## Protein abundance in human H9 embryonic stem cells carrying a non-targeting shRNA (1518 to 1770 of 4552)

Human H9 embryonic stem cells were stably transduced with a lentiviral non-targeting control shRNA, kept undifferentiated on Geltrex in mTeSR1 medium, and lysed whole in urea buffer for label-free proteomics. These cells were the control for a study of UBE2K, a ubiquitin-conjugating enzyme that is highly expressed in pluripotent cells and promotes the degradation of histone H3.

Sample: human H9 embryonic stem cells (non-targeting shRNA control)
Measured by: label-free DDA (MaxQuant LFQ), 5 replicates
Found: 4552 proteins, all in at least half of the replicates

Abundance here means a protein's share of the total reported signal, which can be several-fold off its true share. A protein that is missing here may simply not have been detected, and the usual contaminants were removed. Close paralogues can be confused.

| rank | gene | accession | name | abundance (ppm) |
| --- | --- | --- | --- | --- |
| 1518 | RUFY1 | Q96T51 | RUN and FYVE domain-containing protein 1 | 78 |
| 1519 | MVD | P53602 | Diphosphomevalonate decarboxylase | 78 |
| 1520 | RFC2 | P35250 | Replication factor C subunit 2 | 78 |
| 1521 | WDR77 | Q9BQA1 | Methylosome protein WDR77 | 78 |
| 1522 | NUDT11 | Q96G61 | Diphosphoinositol polyphosphate phosphohydrolase 3-beta | 78 |
| 1523 | STRN4 | Q9NRL3 | Striatin-4 | 78 |
| 1524 | ARL3 | P36405 | ADP-ribosylation factor-like protein 3 | 78 |
| 1525 | PAF1 | Q8N7H5 | RNA polymerase II-associated factor 1 homolog | 78 |
| 1526 | GTF2F1 | P35269 | General transcription factor IIF subunit 1 | 78 |
| 1527 | NDUFS3 | O75489 | NADH dehydrogenase [ubiquinone] iron-sulfur protein 3, mitochondrial | 78 |
| 1528 | DHX30 | Q7L2E3 | ATP-dependent RNA helicase DHX30 | 77 |
| 1529 | LPP | Q93052 | Lipoma-preferred partner | 77 |
| 1530 | USP48 | Q86UV5 | Ubiquitin carboxyl-terminal hydrolase 48 | 77 |
| 1531 | PDLIM5 | Q96HC4 | PDZ and LIM domain protein 5 | 77 |
| 1532 | VAPB | O95292 | Vesicle-associated membrane protein-associated protein B/C | 77 |
| 1533 | CLU | P10909 | Clusterin | 77 |
| 1534 | DNTTIP2 | Q5QJE6 | Deoxynucleotidyltransferase terminal-interacting protein 2 | 77 |
| 1535 | RNF20 | Q5VTR2 | E3 ubiquitin-protein ligase BRE1A | 77 |
| 1536 | CBX1 | P83916 | Chromobox protein homolog 1 | 77 |
| 1537 | WDR5 | P61964 | WD repeat-containing protein 5 | 77 |
| 1538 | SCRIB | Q14160 | Protein scribble homolog | 77 |
| 1539 | CLPX | O76031 | ATP-dependent clpX-like chaperone, mitochondrial | 77 |
| 1540 | AAAS | Q9NRG9 | Aladin | 76 |
| 1541 | RFC5 | P40937 | Replication factor C subunit 5 | 76 |
| 1542 | RPRD1A | Q96P16 | Regulation of nuclear pre-mRNA domain-containing protein 1A | 76 |
| 1543 | DDX50 | Q9BQ39 | ATP-dependent RNA helicase DDX50 | 76 |
| 1544 | RBM17 | Q96I25 | Splicing factor 45 | 76 |
| 1545 | ACY1 | Q03154 | Aminoacylase-1 | 76 |
| 1546 | RAP1B | P61224 | Ras-related protein Rap-1b | 76 |
| 1547 | H1-4 | P10412 | Histone H1.4 | 76 |
| 1548 | PTBP2 | Q9UKA9 | Polypyrimidine tract-binding protein 2 | 76 |
| 1549 | GALK1 | P51570 | Galactokinase | 76 |
| 1550 | ESD | P10768 | S-formylglutathione hydrolase | 76 |
| 1551 | AP1G1 | O43747 | AP-1 complex subunit gamma-1 | 76 |
| 1552 | LAS1L | Q9Y4W2 | Ribosomal biogenesis protein LAS1L | 75 |
| 1553 | RPAP3 | Q9H6T3 | RNA polymerase II-associated protein 3 | 75 |
| 1554 | CUL2 | Q13617 | Cullin-2 | 75 |
| 1555 | TPX2 | Q9ULW0 | Targeting protein for Xklp2 | 75 |
| 1556 | ARFIP1 | P53367 | Arfaptin-1 | 75 |
| 1557 | CSTF2 | P33240 | Cleavage stimulation factor subunit 2 | 75 |
| 1558 | CMPK1 | P30085 | UMP-CMP kinase | 75 |
| 1559 | NXF1 | Q9UBU9 | Nuclear RNA export factor 1 | 75 |
| 1560 | NHLRC2 | Q8NBF2 | NHL repeat-containing protein 2 | 75 |
| 1561 | RBM22 | Q9NW64 | Pre-mRNA-splicing factor RBM22 | 74 |
| 1562 | SH3PXD2B | A1X283 | SH3 and PX domain-containing protein 2B | 74 |
| 1563 | EXOSC1 | Q9Y3B2 | Exosome complex component CSL4 | 74 |
| 1564 | NCOA5 | Q9HCD5 | Nuclear receptor coactivator 5 | 74 |
| 1565 | PPP1CC | P36873 | Serine/threonine-protein phosphatase PP1-gamma catalytic subunit | 74 |
| 1566 | TBC1D15 | Q8TC07 | TBC1 domain family member 15 | 74 |
| 1567 | EXOSC6 | Q5RKV6 | Exosome complex component MTR3 | 74 |
| 1568 | YY1 | P25490 | Transcriptional repressor protein YY1 | 74 |
| 1569 | SF3B5 | Q9BWJ5 | Splicing factor 3B subunit 5 | 74 |
| 1570 | C11orf48 | L0R588 | Alternative protein C11orf48 | 74 |
| 1571 | DIS3 | Q9Y2L1 | Exosome complex exonuclease RRP44 | 74 |
| 1572 | NID1 | P14543 | Nidogen-1 | 73 |
| 1573 | BACC1 | Q8IXM2 | BPTF-associated chromatin complex component 1 | 73 |
| 1574 | PITPNB | P48739 | Phosphatidylinositol transfer protein beta isoform | 73 |
| 1575 | GTF3C5 | Q9Y5Q8 | General transcription factor 3C polypeptide 5 | 73 |
| 1576 | POR | P16435 | NADPH--cytochrome P450 reductase | 73 |
| 1577 | MRPL39 | Q9NYK5 | Large ribosomal subunit protein mL39 | 73 |
| 1578 | NOVA2 | Q9UNW9 | RNA-binding protein Nova-2 | 73 |
| 1579 | TMSB15B/TMSB15A | P0CG35 | Thymosin beta-15B | 72 |
| 1580 | TMA16 | Q96EY4 | Translation machinery-associated protein 16 | 72 |
| 1581 | EIF4E | P06730 | Eukaryotic translation initiation factor 4E | 72 |
| 1582 | AIP | B7SBB1 | peptidylprolyl isomerase | 72 |
| 1583 | SH3GLB1 | Q9Y371 | Endophilin-B1 | 72 |
| 1584 | SERF2 | P84101 | Small EDRK-rich factor 2 | 72 |
| 1585 | RNMT | O43148 | mRNA cap guanine-N(7) methyltransferase | 72 |
| 1586 | MTHFD2 | P13995 | Bifunctional methylenetetrahydrofolate dehydrogenase/cyclohydrolase, mitochondrial | 72 |
| 1587 | ARF4 | P18085 | ADP-ribosylation factor 4 | 72 |
| 1588 | ABRACL | Q9P1F3 | Costars family protein ABRACL | 72 |
| 1589 | AP3D1 | O14617 | AP-3 complex subunit delta-1 | 72 |
| 1590 | FKBP2 | P26885 | Peptidyl-prolyl cis-trans isomerase FKBP2 | 72 |
| 1591 | CYC1 | P08574 | Cytochrome c1, heme protein, mitochondrial | 72 |
| 1592 | BUD31 | P41223 | Protein BUD31 homolog | 72 |
| 1593 | RAB3GAP1 | Q15042 | Rab3 GTPase-activating protein catalytic subunit | 72 |
| 1594 | VRTN | Q9H8Y1 | Vertnin | 72 |
| 1595 | ILK | Q13418 | Scaffold protein ILK | 72 |
| 1596 | COX6A1 | P12074 | Cytochrome c oxidase subunit 6A1, mitochondrial | 72 |
| 1597 | SHMT1 | P34896 | Serine hydroxymethyltransferase, cytosolic | 72 |
| 1598 | UBE2C | O00762 | Ubiquitin-conjugating enzyme E2 C | 71 |
| 1599 | RPF2 | Q9H7B2 | Ribosome production factor 2 homolog | 71 |
| 1600 | NT5DC2 | Q9H857 | 5'-nucleotidase domain-containing protein 2 | 71 |
| 1601 | MAPKAPK3 | Q16644 | MAP kinase-activated protein kinase 3 | 71 |
| 1602 | ACADVL | P49748 | Very long-chain specific acyl-CoA dehydrogenase, mitochondrial | 71 |
| 1603 | MAK16 | Q9BXY0 | Protein MAK16 homolog | 71 |
| 1604 | EEA1 | Q15075 | Early endosome antigen 1 | 71 |
| 1605 | EIF2B3 | Q9NR50 | Translation initiation factor eIF2B subunit gamma | 71 |
| 1606 | LSM14A | Q8ND56 | Protein LSM14 homolog A | 71 |
| 1607 | SNRPC | P09234 | U1 small nuclear ribonucleoprotein C | 71 |
| 1608 | APPL1 | Q9UKG1 | DCC-interacting protein 13-alpha | 71 |
| 1609 | F11R | Q9Y624 | Junctional adhesion molecule A | 71 |
| 1610 | UTP18 | Q9Y5J1 | U3 small nucleolar RNA-associated protein 18 homolog | 70 |
| 1611 | ATP5F1D | P30049 | ATP synthase F(1) complex subunit delta, mitochondrial | 70 |
| 1612 | RIF1 | Q5UIP0 | Telomere-associated protein RIF1 | 70 |
| 1613 | DHFR | P00374 | Dihydrofolate reductase | 70 |
| 1614 | LUZP1 | Q86V48 | Leucine zipper protein 1 | 70 |
| 1615 | BMS1 | Q14692 | Ribosome biogenesis protein BMS1 homolog | 70 |
| 1616 | CHMP2A | O43633 | Charged multivesicular body protein 2a | 70 |
| 1617 | GJA1 | P17302 | Gap junction alpha-1 protein | 70 |
| 1618 | NUP62 | P37198 | Nuclear pore glycoprotein p62 | 70 |
| 1619 | PPP1R14B | Q96C90 | Protein phosphatase 1 regulatory subunit 14B | 69 |
| 1620 | UHRF1 | Q96T88 | E3 ubiquitin-protein ligase UHRF1 | 69 |
| 1621 | BIRC6 | Q9NR09 | Dual E2 ubiquitin-conjugating enzyme/E3 ubiquitin-protein ligase BIRC6 | 69 |
| 1622 | TIMM8A | O60220 | Mitochondrial import inner membrane translocase subunit Tim8 A | 69 |
| 1623 | MAP7 | Q14244 | Ensconsin | 69 |
| 1624 | NDUFV1 | P49821 | NADH dehydrogenase [ubiquinone] flavoprotein 1, mitochondrial | 69 |
| 1625 | PPP4C | P60510 | Serine/threonine-protein phosphatase 4 catalytic subunit | 69 |
| 1626 | PSMD9 | O00233 | 26S proteasome non-ATPase regulatory subunit 9 | 69 |
| 1627 | CRKL | P46109 | Crk-like protein | 69 |
| 1628 | VRK1 | Q99986 | Serine/threonine-protein kinase VRK1 | 69 |
| 1629 | CLINT1 | Q14677 | Clathrin interactor 1 | 69 |
| 1630 | MRPL58 | Q14197 | Large ribosomal subunit protein mL62 | 69 |
| 1631 | PAPOLA | P51003 | Poly(A) polymerase alpha | 69 |
| 1632 | SLC16A1 | P53985 | Monocarboxylate transporter 1 | 69 |
| 1633 | WDR46 | O15213 | WD repeat-containing protein 46 | 69 |
| 1634 | SIN3A | Q96ST3 | Paired amphipathic helix protein Sin3a | 69 |
| 1635 | CORO7 | P57737 | Coronin-7 | 69 |
| 1636 | MICAL1 | Q8TDZ2 | [F-actin]-monooxygenase MICAL1 | 69 |
| 1637 | QRICH1 | Q2TAL8 | Transcriptional regulator QRICH1 | 69 |
| 1638 | TAGLN | Q01995 | Transgelin | 69 |
| 1639 | RBX1 | P62877 | E3 ubiquitin-protein ligase RBX1 | 68 |
| 1640 | GNAS | P63092 | Guanine nucleotide-binding protein G(s) subunit alpha isoforms short | 68 |
| 1641 | CYB5R3 | P00387 | NADH-cytochrome b5 reductase 3 | 68 |
| 1642 | NUP88 | Q99567 | Nuclear pore complex protein Nup88 | 68 |
| 1643 | DENR | O43583 | Density-regulated protein | 68 |
| 1644 | PRKAR1A | P10644 | cAMP-dependent protein kinase type I-alpha regulatory subunit | 68 |
| 1645 | ANKFY1 | Q9P2R3 | Rabankyrin-5 | 68 |
| 1646 | AKAP1 | Q92667 | A-kinase anchor protein 1, mitochondrial | 68 |
| 1647 | LRPAP1 | P30533 | Alpha-2-macroglobulin receptor-associated protein | 68 |
| 1648 | TIMM50 | Q3ZCQ8 | Mitochondrial import inner membrane translocase subunit TIM50 | 68 |
| 1649 | PCCA | P05165 | Propionyl-CoA carboxylase alpha chain, mitochondrial | 68 |
| 1650 | NLE1 | Q9NVX2 | Notchless protein homolog 1 | 68 |
| 1651 | PXDN | Q92626 | Peroxidasin homolog | 68 |
| 1652 | DTYMK | P23919 | Thymidylate kinase | 68 |
| 1653 | CAPG | P40121 | Macrophage-capping protein | 68 |
| 1654 | PC | P11498 | Pyruvate carboxylase, mitochondrial | 68 |
| 1655 | SLC25A1 | P53007 | Tricarboxylate transport protein, mitochondrial | 68 |
| 1656 | POLR2C | P19387 | DNA-directed RNA polymerase II subunit RPB3 | 67 |
| 1657 | RBP1 | P09455 | Retinol-binding protein 1 | 67 |
| 1658 | SLC25A13 | Q9UJS0 | Electrogenic aspartate/glutamate antiporter SLC25A13, mitochondrial | 67 |
| 1659 | SMN1 | Q16637 | Survival motor neuron protein | 67 |
| 1660 | TRMT1 | Q9NXH9 | tRNA (guanine(26)-N(2))-dimethyltransferase | 67 |
| 1661 | ANXA11 | P50995 | Annexin A11 | 67 |
| 1662 | NAPRT | Q6XQN6 | Nicotinate phosphoribosyltransferase | 67 |
| 1663 | TTC1 | Q99614 | Tetratricopeptide repeat protein 1 | 67 |
| 1664 | PSMG1 | O95456 | Proteasome assembly chaperone 1 | 67 |
| 1665 | CNOT3 | O75175 | CCR4-NOT transcription complex subunit 3 | 66 |
| 1666 | MYDGF | Q969H8 | Myeloid-derived growth factor | 66 |
| 1667 | SNX1 | Q13596 | Sorting nexin-1 | 66 |
| 1668 | ATOX1 | O00244 | Copper transport protein ATOX1 | 66 |
| 1669 | FLOT2 | Q14254 | Flotillin-2 | 66 |
| 1670 | DDOST | P39656 | Dolichyl-diphosphooligosaccharide--protein glycosyltransferase 48 kDa subunit | 66 |
| 1671 | GCSH | P23434 | Glycine cleavage system H protein, mitochondrial | 66 |
| 1672 | COL18A1 | P39060 | Collagen alpha-1(XVIII) chain | 66 |
| 1673 | BPNT1 | O95861 | 3'(2'),5'-bisphosphate nucleotidase 1 | 66 |
| 1674 | ARMT1 | Q9H993 | Damage-control phosphatase ARMT1 | 66 |
| 1675 | EMD | P50402 | Emerin | 66 |
| 1676 | SYAP1 | Q96A49 | Synapse-associated protein 1 | 66 |
| 1677 | EHD4 | Q9H223 | EH domain-containing protein 4 | 66 |
| 1678 | RRM2 | P31350 | Ribonucleoside-diphosphate reductase subunit M2 | 65 |
| 1679 | BOP1 | Q14137 | Ribosome biogenesis protein BOP1 | 65 |
| 1680 | ABCC1 | P33527 | Multidrug resistance-associated protein 1 | 65 |
| 1681 | WDFY1 | Q8IWB7 | WD repeat and FYVE domain-containing protein 1 | 65 |
| 1682 | GPX4 | P36969 | Phospholipid hydroperoxide glutathione peroxidase GPX4 | 65 |
| 1683 | VPS4B | O75351 | Vacuolar protein sorting-associated protein 4B | 65 |
| 1684 | MPHOSPH10 | O00566 | U3 small nucleolar ribonucleoprotein protein MPP10 | 65 |
| 1685 | IGFBP2 | P18065 | Insulin-like growth factor-binding protein 2 | 64 |
| 1686 | EFL1 | Q7Z2Z2 | Elongation factor-like GTPase 1 | 64 |
| 1687 | KPNA3 | O00505 | Importin subunit alpha-4 | 64 |
| 1688 | EPB41 | P11171 | Protein 4.1 | 64 |
| 1689 | CENPF | P49454 | Centromere protein F | 64 |
| 1690 | SNRPB2 | P08579 | U2 small nuclear ribonucleoprotein B'' | 64 |
| 1691 | RIDA | P52758 | 2-iminobutanoate/2-iminopropanoate deaminase | 64 |
| 1692 | RBM10 | P98175 | RNA-binding protein 10 | 64 |
| 1693 | DDI2 | Q5TDH0 | Protein DDI1 homolog 2 | 64 |
| 1694 | GNAI3 | P08754 | Guanine nucleotide-binding protein G(i) subunit alpha-3 | 64 |
| 1695 | LSM2 | Q9Y333 | U6 snRNA-associated Sm-like protein LSm2 | 64 |
| 1696 | SMARCAD1 | Q9H4L7 | SWI/SNF-related matrix-associated actin-dependent regulator of chromatin subfamily A containing DEAD/H box 1 | 64 |
| 1697 | UQCRFS1 | P47985 | Cytochrome b-c1 complex subunit Rieske, mitochondrial | 64 |
| 1698 | DDX54 | Q8TDD1 | ATP-dependent RNA helicase DDX54 | 63 |
| 1699 | UBE3A | Q05086 | Ubiquitin-protein ligase E3A | 63 |
| 1700 | SMG1 | Q96Q15 | Serine/threonine-protein kinase SMG1 | 63 |
| 1701 | WDR62 | O43379 | WD repeat-containing protein 62 | 63 |
| 1702 | NAXE | Q8NCW5 | NAD(P)H-hydrate epimerase | 63 |
| 1703 | PPP2R1B | P30154 | Serine/threonine-protein phosphatase 2A 65 kDa regulatory subunit A beta isoform | 63 |
| 1704 | TRIM56 | Q9BRZ2 | E3 ubiquitin-protein ligase TRIM56 | 63 |
| 1705 | GCDH | Q92947 | Glutaryl-CoA dehydrogenase, mitochondrial | 63 |
| 1706 | RNF40 | O75150 | E3 ubiquitin-protein ligase BRE1B | 63 |
| 1707 | RNF114 | Q9Y508 | E3 ubiquitin-protein ligase RNF114 | 63 |
| 1708 | SMYD5 | Q6GMV2 | Protein-lysine N-trimethyltransferase SMYD5 | 63 |
| 1709 | PRKRA | O75569 | Interferon-inducible double-stranded RNA-dependent protein kinase activator A | 63 |
| 1710 | POLR1C | O15160 | DNA-directed RNA polymerases I and III subunit RPAC1 | 63 |
| 1711 | PPP4R3A | Q6IN85 | Serine/threonine-protein phosphatase 4 regulatory subunit 3A | 63 |
| 1712 | PRP4K | Q13523 | Serine/threonine-protein kinase PRP4 homolog | 63 |
| 1713 | CTNNBL1 | Q8WYA6 | Beta-catenin-like protein 1 | 63 |
| 1714 | HLA-A | P04439 | HLA class I histocompatibility antigen, A alpha chain | 63 |
| 1715 | TKFC | Q3LXA3 | Triokinase/FMN cyclase | 63 |
| 1716 | SNX27 | Q96L92 | Sorting nexin-27 | 63 |
| 1717 | PNKP | Q96T60 | Bifunctional polynucleotide phosphatase/kinase | 62 |
| 1718 | NCBP2 | P52298 | Nuclear cap-binding protein subunit 2 | 62 |
| 1719 | M0QYT0 | M0QYT0 | RRM domain-containing protein | 62 |
| 1720 | SH3GLB2 | Q9NR46 | Endophilin-B2 | 62 |
| 1721 | TXNDC9 | O14530 | Thioredoxin domain-containing protein 9 | 62 |
| 1722 | NOL9 | Q5SY16 | Polynucleotide 5'-hydroxyl-kinase NOL9 | 62 |
| 1723 | HSD17B12 | Q53GQ0 | Very-long-chain 3-oxoacyl-CoA reductase | 62 |
| 1724 | RRP1 | P56182 | Ribosomal RNA processing protein 1 homolog A | 62 |
| 1725 | RBM27 | Q9P2N5 | RNA-binding protein 27 | 62 |
| 1726 | MTA3 | Q9BTC8 | Metastasis-associated protein MTA3 | 62 |
| 1727 | PARN | O95453 | Poly(A)-specific ribonuclease PARN | 62 |
| 1728 | LSM14B | Q9BX40 | Protein LSM14 homolog B | 62 |
| 1729 | MAN2B1 | O00754 | Lysosomal alpha-mannosidase | 61 |
| 1730 | HEXB | P07686 | Beta-hexosaminidase subunit beta | 61 |
| 1731 | KNOP1 | Q1ED39 | Lysine-rich nucleolar protein 1 | 61 |
| 1732 | SRP19 | P09132 | Signal recognition particle 19 kDa protein | 61 |
| 1733 | C12orf57 | Q99622 | Protein C10 | 61 |
| 1734 | TRIM25 | Q59GW5 |  | 61 |
| 1735 | NUCB1 | Q02818 | Nucleobindin-1 | 61 |
| 1736 | DNAAF5 | Q86Y56 | Dynein axonemal assembly factor 5 | 61 |
| 1737 | H2AC21 | Q8IUE6 | Histone H2A type 2-B | 61 |
| 1738 | UTP14A | Q9BVJ6 | U3 small nucleolar RNA-associated protein 14 homolog A | 61 |
| 1739 | AP2A2 | O94973 | AP-2 complex subunit alpha-2 | 61 |
| 1740 | IVNS1ABP | Q9Y6Y0 | Influenza virus NS1A-binding protein | 61 |
| 1741 | OARD1 | Q9Y530 | ADP-ribose glycohydrolase OARD1 | 61 |
| 1742 | CDC42BPG | Q6DT37 | Serine/threonine-protein kinase MRCK gamma | 61 |
| 1743 | STUB1 | Q9UNE7 | E3 ubiquitin-protein ligase CHIP | 61 |
| 1744 | UCHL3 | P15374 | Ubiquitin carboxyl-terminal hydrolase isozyme L3 | 61 |
| 1745 | TWF2 | Q6IBS0 | Twinfilin-2 | 61 |
| 1746 | ROCK2 | O75116 | Rho-associated protein kinase 2 | 61 |
| 1747 | DLGAP5 | Q15398 | Disks large-associated protein 5 | 60 |
| 1748 | WDR70 | Q9NW82 | WD repeat-containing protein 70 | 60 |
| 1749 | NUP85 | Q9BW27 | Nuclear pore complex protein Nup85 | 60 |
| 1750 | GLRX5 | Q86SX6 | Glutaredoxin-related protein 5, mitochondrial | 60 |
| 1751 | FAM98A | Q8NCA5 | Protein FAM98A | 60 |
| 1752 | AARSD1 | Q9BTE6 | Alanyl-tRNA editing protein Aarsd1 | 60 |
| 1753 | GLA | P06280 | Alpha-galactosidase A | 60 |
| 1754 | FAM162A | Q96A26 | Protein FAM162A | 60 |
| 1755 | TTC21B | Q7Z4L5 | Tetratricopeptide repeat protein 21B | 60 |
| 1756 | DNAJC2 | Q99543 | DnaJ homolog subfamily C member 2 | 60 |
| 1757 | PPP6R3 | Q5H9R7 | Serine/threonine-protein phosphatase 6 regulatory subunit 3 | 60 |
| 1758 | TFAM | Q00059 | Transcription factor A, mitochondrial | 60 |
| 1759 | REPS1 | Q96D71 | RalBP1-associated Eps domain-containing protein 1 | 60 |
| 1760 | DDAH1 | O94760 | N(G),N(G)-dimethylarginine dimethylaminohydrolase 1 | 60 |
| 1761 | EHMT2 | Q96KQ7 | Histone-lysine N-methyltransferase EHMT2 | 59 |
| 1762 | INTS3 | Q68E01 | Integrator complex subunit 3 | 59 |
| 1763 | ARAP1 | Q96P48 | Arf-GAP with Rho-GAP domain, ANK repeat and PH domain-containing protein 1 | 59 |
| 1764 | AP1M2 | Q9Y6Q5 | AP-1 complex subunit mu-2 | 59 |
| 1765 | UTP6 | Q9NYH9 | U3 small nucleolar RNA-associated protein 6 homolog | 59 |
| 1766 | ZPR1 | O75312 | Zinc finger protein ZPR1 | 59 |
| 1767 | CEP350 | Q5VT06 | Centrosome-associated protein 350 | 59 |
| 1768 | RBPMS | Q569H2 | RNA binding protein with multiple splicing | 59 |
| 1769 | CEP170 | Q5SW79 | Centrosomal protein of 170 kDa | 59 |
| 1770 | TBRG4 | Q969Z0 | FAST kinase domain-containing protein 4 | 59 |